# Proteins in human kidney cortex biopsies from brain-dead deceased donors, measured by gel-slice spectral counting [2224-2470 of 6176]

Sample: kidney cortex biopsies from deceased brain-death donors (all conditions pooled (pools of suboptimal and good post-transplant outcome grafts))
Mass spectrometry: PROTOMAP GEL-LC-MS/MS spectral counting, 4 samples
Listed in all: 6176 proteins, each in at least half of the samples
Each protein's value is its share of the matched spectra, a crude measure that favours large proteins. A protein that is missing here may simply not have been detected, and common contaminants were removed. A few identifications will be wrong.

Prothymosin alpha (PTMA): 79 ppm; Four and a half LIM domains protein 1 (FHL1): 79 ppm; N-acylneuraminate cytidylyltransferase (CMAS): 79 ppm; Epidermal growth factor receptor (EGFR): 79 ppm; Branched-chain alpha-ketoacid dehydrogenase kinase (BCKDK): 79 ppm; DnaJ homolog subfamily A member 3, mitochondrial (DNAJA3): 79 ppm; Serine/threonine-protein kinase Nek9 (NEK9): 79 ppm; Enolase-phosphatase E1 (ENOPH1): 79 ppm; Large ribosomal subunit protein mL39 (MRPL39): 79 ppm; GRB10-interacting GYF protein 2 (GIGYF2): 79 ppm; NADH dehydrogenase [ubiquinone] 1 alpha subcomplex subunit 1 (NDUFA1): 79 ppm; TP53-binding protein 1 (TP53BP1): 79 ppm; Rho guanine nucleotide exchange factor 17 (ARHGEF17): 78 ppm; Exocyst complex component 7 (EXOC7): 78 ppm; Carbamoyl-phosphate synthase [ammonia], mitochondrial (CPS1): 78 ppm; Helicase MOV-10 (MOV10): 78 ppm; CDP-diacylglycerol--inositol 3-phosphatidyltransferase (CDIPT): 78 ppm; Ras GTPase-activating protein-binding protein 2 (G3BP2): 78 ppm; Protein ITPRID2 (ITPRID2): 78 ppm; Mechanosensitive cation channel TMEM63A (TMEM63A): 78 ppm; YLP motif-containing protein 1 (YLPM1): 78 ppm.
Corrinoid adenosyltransferase MMAB (MMAB): 78 ppm; CD63 antigen (CD63): 78 ppm; Stabilin-1 (STAB1): 78 ppm; Protoporphyrinogen oxidase (PPOX): 78 ppm; Mitochondrial Rho GTPase 1 (RHOT1): 78 ppm; Large ribosomal subunit protein bL19m (MRPL19): 78 ppm; G-protein coupled receptor family C group 5 member C (GPRC5C): 78 ppm; Beta-catenin-like protein 1 (CTNNBL1): 78 ppm; Procollagen-lysine,2-oxoglutarate 5-dioxygenase 1 (PLOD1): 78 ppm; Septin-10 (SEPTIN10): 78 ppm; N-terminal kinase-like protein (SCYL1): 78 ppm; Ubiquitin-protein ligase E3A (UBE3A): 78 ppm; Dehydrogenase/reductase SDR family member 11 (DHRS11): 78 ppm; Ectonucleotide pyrophosphatase/phosphodiesterase family member 1 (ENPP1): 78 ppm; Trimethyllysine dioxygenase, mitochondrial (TMLHE): 78 ppm; Olfactomedin-like protein 1 (OLFML1): 78 ppm; Cytochrome P450 20A1 (CYP20A1): 78 ppm; Receptor-type tyrosine-protein phosphatase kappa (PTPRK): 78 ppm; GDH/6PGL endoplasmic bifunctional protein (H6PD): 78 ppm; E3 ubiquitin-protein ligase MARCHF5 (MARCHF5): 78 ppm; Histidine-rich glycoprotein (HRG): 78 ppm.
Importin subunit alpha-7 (KPNA6): 78 ppm; Cathepsin S (CTSS): 78 ppm; Serine/threonine-protein kinase OSR1 (OXSR1): 78 ppm; Methylthioribulose-1-phosphate dehydratase (APIP): 78 ppm; Alanine--glyoxylate aminotransferase (AGXT): 78 ppm; Small integral membrane protein 1 (SMIM1): 78 ppm; Ubiquinone biosynthesis monooxygenase COQ6, mitochondrial (COQ6): 78 ppm; ATP-binding cassette sub-family C member 4 (ABCC4): 78 ppm; Sister chromatid cohesion protein PDS5 homolog A (PDS5A): 77 ppm; Proteasomal ubiquitin receptor ADRM1 (ADRM1): 77 ppm; Versican core protein (VCAN): 77 ppm; Alpha-N-acetylgalactosaminidase (NAGA): 77 ppm; CDKN2A-interacting protein (CDKN2AIP): 77 ppm; Cleavage stimulation factor subunit 3 (CSTF3): 77 ppm; Mannose-P-dolichol utilization defect 1 protein (MPDU1): 77 ppm; GRIP1-associated protein 1 (GRIPAP1): 77 ppm; Protein phosphatase 1F (PPM1F): 77 ppm; FGGY carbohydrate kinase domain-containing protein (FGGY): 77 ppm; Melanoma inhibitory activity protein 2 (MIA2): 77 ppm; Dolichol-phosphate mannosyltransferase subunit 1 (DPM1): 77 ppm; NEDD8-activating enzyme E1 regulatory subunit (NAE1): 77 ppm.
Mitochondrial import inner membrane translocase subunit Tim10 (TIMM10): 77 ppm; Translin-associated protein X (TSNAX): 77 ppm; DnaJ homolog subfamily C member 8 (DNAJC8): 77 ppm; Protein transport protein Sec24B (SEC24B): 77 ppm; Lysosomal alpha-mannosidase (MAN2B1): 77 ppm; Receptor expression-enhancing protein 6 (REEP6): 77 ppm; ATP synthase mitochondrial F1 complex assembly factor 1 (ATPAF1): 77 ppm; Rab3 GTPase-activating protein catalytic subunit (RAB3GAP1): 77 ppm; SAP domain-containing ribonucleoprotein (SARNP): 77 ppm; Diphosphoinositol polyphosphate phosphohydrolase 2 (NUDT4): 76 ppm; Junctional adhesion molecule A (F11R): 76 ppm; Protein kinase C delta type (PRKCD): 76 ppm; Rho guanine nucleotide exchange factor 7 (ARHGEF7): 76 ppm; Peroxiredoxin-4 (PRDX4): 76 ppm; ADP-ribosylation factor-like protein 3 (ARL3): 76 ppm; Vacuolar protein sorting-associated protein 53 homolog (VPS53): 76 ppm; Cell division cycle and apoptosis regulator protein 1 (CCAR1): 76 ppm; Transforming growth factor beta-1-induced transcript 1 protein (TGFB1I1): 76 ppm; Kinesin-like protein KIF3A (KIF3A): 76 ppm; Endophilin-A2 (SH3GL1): 76 ppm; U4/U6 small nuclear ribonucleoprotein Prp31 (PRPF31): 76 ppm.
Peptidyl-prolyl cis-trans isomerase FKBP8 (FKBP8): 76 ppm; Voltage-dependent calcium channel subunit alpha-2/delta-1 (CACNA2D1): 76 ppm; Thyroid receptor-interacting protein 11 (TRIP11): 75 ppm; Astrocytic phosphoprotein PEA-15 (PEA15): 75 ppm; Multifunctional procollagen lysine hydroxylase and glycosyltransferase LH3 (PLOD3): 75 ppm; ERO1-like protein alpha (ERO1A): 75 ppm; Cleavage and polyadenylation specificity factor subunit 5 (NUDT21): 75 ppm; Elongin-B (ELOB): 75 ppm; Small ribosomal subunit protein mS26 (MRPS26): 75 ppm; Small ribosomal subunit protein mS31 (MRPS31): 75 ppm; Double-stranded RNA-binding protein Staufen homolog 1 (STAU1): 75 ppm; Large ribosomal subunit protein eL42 (RPL36A): 75 ppm; m-AAA protease-interacting protein 1, mitochondrial (MAIP1): 75 ppm; Protein phosphatase 1 regulatory subunit 12C (PPP1R12C): 75 ppm; Protein NDRG2 (NDRG2): 75 ppm; SUMO-activating enzyme subunit 1 (SAE1): 75 ppm; MAGUK p55 subfamily member 7 (MPP7): 75 ppm; Armadillo repeat-containing protein 10 (ARMC10): 75 ppm; Complement component C6 (C6): 75 ppm; V-type proton ATPase subunit S1 (ATP6AP1): 75 ppm; Protein arginine N-methyltransferase 1 (PRMT1): 75 ppm.
Serine/threonine-protein kinase MARK2 (MARK2): 75 ppm; Coiled-coil and C2 domain-containing protein 1A (CC2D1A): 75 ppm; Chitinase-3-like protein 1 (CHI3L1): 75 ppm, found in 3 of 4; Tyrosine-protein phosphatase non-receptor type 1 (PTPN1): 75 ppm; Rho-related GTP-binding protein RhoG (RHOG): 75 ppm; Proteasome inhibitor PI31 subunit (PSMF1): 75 ppm; HCLS1-binding protein 3 (HS1BP3): 75 ppm; Beta-1-syntrophin (SNTB1): 75 ppm; Developmentally-regulated GTP-binding protein 2 (DRG2): 75 ppm; Mannose-1-phosphate guanylyltransferase regulatory subunit alpha (GMPPA): 75 ppm; 2-hydroxyacyl-CoA lyase 1 (HACL1): 75 ppm; Striatin-3 (STRN3): 75 ppm; TBC1 domain family member 13 (TBC1D13): 74 ppm; RNA-binding protein 4 (RBM4): 74 ppm; Immunoglobulin heavy constant gamma 3 (IGHG3): 74 ppm; Asparaginyl-tRNA synthetase (NARS2): 74 ppm; Serine/threonine-protein phosphatase PGAM5, mitochondrial (PGAM5): 74 ppm; Vacuolar protein sorting-associated protein 33A (VPS33A): 74 ppm; Immunity-related GTPase family Q protein (IRGQ): 74 ppm; DCN1-like protein 1 (DCUN1D1): 74 ppm; Succinyl-CoA:glutarate CoA-transferase (SUGCT): 74 ppm.
Ubiquitin carboxyl-terminal hydrolase 47 (USP47): 74 ppm; Protein TFG (TFG): 74 ppm; Large ribosomal subunit protein uL14m (MRPL14): 74 ppm; Cullin-4A (CUL4A): 74 ppm; N-acetylgalactosamine-6-sulfatase (GALNS): 74 ppm; Cytoplasmic FMR1-interacting protein 2 (CYFIP2): 74 ppm; Prolyl 4-hydroxylase subunit alpha-1 (P4HA1): 73 ppm; Protein transport protein Sec61 subunit gamma (SEC61G): 73 ppm; Transportin-3 (TNPO3): 73 ppm; Inositol 1,4,5-trisphosphate-gated calcium channel ITPR1 (ITPR1): 73 ppm; Fatty acid-binding protein 5 (FABP5): 73 ppm; Small nuclear ribonucleoprotein F (SNRPF): 73 ppm; Heat shock 70 kDa protein 12B (HSPA12B): 73 ppm; Retinol dehydrogenase 14 (RDH14): 73 ppm; Monocarboxylate transporter 2 (SLC16A7): 73 ppm; Calpain-5 (CAPN5): 73 ppm; Protein PRRC1 (PRRC1): 73 ppm; Neural cell adhesion molecule L1-like protein (CHL1): 73 ppm; NAD(P)H oxidoreductase RTN4IP1, mitochondrial (RTN4IP1): 73 ppm; Glia-derived nexin (SERPINE2): 73 ppm; Calcium-regulated heat-stable protein 1 (CARHSP1): 73 ppm.
UDP-N-acetylhexosamine pyrophosphorylase-like protein 1 (UAP1L1): 73 ppm; Neuroplastin (NPTN): 72 ppm; Mitochondrial import inner membrane translocase subunit Tim21 (TIMM21): 72 ppm; Vinexin (SORBS3): 72 ppm; ARF GTPase-activating protein GIT1 (GIT1): 72 ppm; Crk-like protein (CRKL): 72 ppm; Iron-sulfur cluster assembly factor IBA57, mitochondrial (IBA57): 72 ppm; RNA-binding protein FXR2 (FXR2): 72 ppm; Small ribosomal subunit protein mS34 (MRPS34): 72 ppm; Osteoclast-stimulating factor 1 (OSTF1): 72 ppm; 17S U2 SnRNP complex component HTATSF1 (HTATSF1): 72 ppm; Protein FAM114A2 (FAM114A2): 72 ppm; Tumor-associated calcium signal transducer 2 (TACSTD2): 72 ppm; COP9 signalosome complex subunit 6 (COPS6): 72 ppm; U2 small nuclear ribonucleoprotein B'' (SNRPB2): 72 ppm; Nucleoside diphosphate-linked moiety X motif 6 (NUDT6): 72 ppm; Sodium/glucose cotransporter 4 (SLC5A9): 72 ppm; Nuclear pore complex protein Nup107 (NUP107): 72 ppm; Large ribosomal subunit protein mL43 (MRPL43): 72 ppm; Syntaxin-3 (STX3): 71 ppm; Protein MIX23 (MIX23): 71 ppm.
Rho GTPase-activating protein 17 (ARHGAP17): 71 ppm; Prostaglandin reductase 3 (PTGR3): 71 ppm; Large ribosomal subunit protein bL21m (MRPL21): 71 ppm; Serine/threonine-protein phosphatase 6 catalytic subunit (PPP6C): 71 ppm; SNW domain-containing protein 1 (SNW1): 71 ppm; GRIP and coiled-coil domain-containing protein 2 (GCC2): 71 ppm; Galactose-1-phosphate uridylyltransferase (GALT): 71 ppm; Lysosomal acid phosphatase (ACP2): 71 ppm; Kinesin-like protein KIF21A (KIF21A): 71 ppm; NEDD8-activating enzyme E1 catalytic subunit (UBA3): 71 ppm; Cleavage and polyadenylation specificity factor subunit 6 (CPSF6): 71 ppm; Proton-coupled zinc antiporter SLC30A9, mitochondrial (SLC30A9): 71 ppm; Secretory carrier-associated membrane protein 2 (SCAMP2): 71 ppm; Leucine-rich repeat-containing protein 40 (LRRC40): 71 ppm; Scaffold attachment factor B1 (SAFB): 71 ppm; Focal adhesion kinase 1 (PTK2): 71 ppm; CDGSH iron-sulfur domain-containing protein 2 (CISD2): 71 ppm; Alpha-2-HS-glycoprotein (AHSG): 71 ppm; Histone deacetylase 1 (HDAC1): 71 ppm; RNA-binding protein with multiple splicing (RBPMS): 71 ppm; Lanosterol 14-alpha demethylase (CYP51A1): 71 ppm.
C-terminal-binding protein 1 (CTBP1): 71 ppm; Copine-1 (CPNE1): 71 ppm; TBC1 domain family member 24 (TBC1D24): 70 ppm; Prefoldin subunit 1 (PFDN1): 70 ppm; GTPase-activating protein and VPS9 domain-containing protein 1 (GAPVD1): 70 ppm; ATP-binding cassette sub-family F member 3 (ABCF3): 70 ppm; Heparin cofactor 2 (SERPIND1): 70 ppm; Spondin-1 (SPON1): 70 ppm; U8 snoRNA-decapping enzyme (NUDT16): 70 ppm; UV excision repair protein RAD23 homolog A (RAD23A): 70 ppm; Tubulin polymerization-promoting protein (TPPP): 70 ppm; Glutamate carboxypeptidase 2 (FOLH1): 70 ppm; Translation initiation factor eIF2B subunit epsilon (EIF2B5): 70 ppm; Syntaxin-4 (STX4): 70 ppm; Vacuolar protein sorting-associated protein 33B (VPS33B): 70 ppm; E3 ubiquitin-protein ligase UBR1 (UBR1): 70 ppm; Exocyst complex component 6B (EXOC6B): 69 ppm; DNA fragmentation factor subunit alpha (DFFA): 69 ppm; Vacuolar protein sorting-associated protein 45 (VPS45): 69 ppm; Ubiquitin-conjugating enzyme E2 K (UBE2K): 69 ppm; Neurolysin, mitochondrial (NLN): 69 ppm.
EF-hand domain-containing protein D1 (EFHD1): 69 ppm; Myelin expression factor 2 (MYEF2): 69 ppm; FACT complex subunit SPT16 (SUPT16H): 69 ppm; Bifunctional 3'-phosphoadenosine 5'-phosphosulfate synthase 1 (PAPSS1): 69 ppm; CDGSH iron-sulfur domain-containing protein 3, mitochondrial (CISD3): 69 ppm; Coronin-1A (CORO1A): 69 ppm; Glycolipid transfer protein (GLTP): 69 ppm; Microsomal glutathione S-transferase 2 (MGST2): 69 ppm; Non-histone chromosomal protein HMG-17 (HMGN2): 69 ppm; Complement component C8 alpha chain (C8A): 69 ppm; Splicing factor 3A subunit 2 (SF3A2): 69 ppm; Synaptopodin-2 (SYNPO2): 69 ppm; Complement C1s subcomponent (C1S): 69 ppm; Olfactomedin-like protein 3 (OLFML3): 68 ppm; Epimerase family protein SDR39U1 (SDR39U1): 68 ppm; Programmed cell death protein 5 (PDCD5): 68 ppm; Gamma-interferon-inducible lysosomal thiol reductase (IFI30): 68 ppm; LIM and cysteine-rich domains protein 1 (LMCD1): 68 ppm; Serine/threonine-protein phosphatase PP1-beta catalytic subunit (PPP1CB): 68 ppm; Ataxin-10 (ATXN10): 68 ppm; Small ribosomal subunit protein uS11m (MRPS11): 68 ppm.
Phosphofurin acidic cluster sorting protein 1 (PACS1): 68 ppm; Beta/gamma crystallin domain-containing protein 1 (CRYBG1): 68 ppm; Ras-related protein Rab-13 (RAB13): 68 ppm; Exocyst complex component 1 (EXOC1): 68 ppm; Large ribosomal subunit protein mL46 (MRPL46): 68 ppm; Tubulin gamma-1 chain (TUBG1): 68 ppm; Rho-related GTP-binding protein RhoB (RHOB): 68 ppm; Cytochrome c oxidase assembly factor 7 (COA7): 68 ppm; Unconventional myosin-XVB (MYO15B): 67 ppm; Fatty acid-binding protein, adipocyte (FABP4): 67 ppm; Microtubule-associated protein RP/EB family member 2 (MAPRE2): 67 ppm; Methyl-CpG-binding domain protein 2 (MBD2): 67 ppm; Deoxyuridine 5'-triphosphate nucleotidohydrolase, mitochondrial (DUT): 67 ppm; Required for meiotic nuclear division protein 1 homolog (RMND1): 67 ppm; Endoplasmic reticulum-Golgi intermediate compartment protein 1 (ERGIC1): 67 ppm; Abl interactor 1 (ABI1): 67 ppm.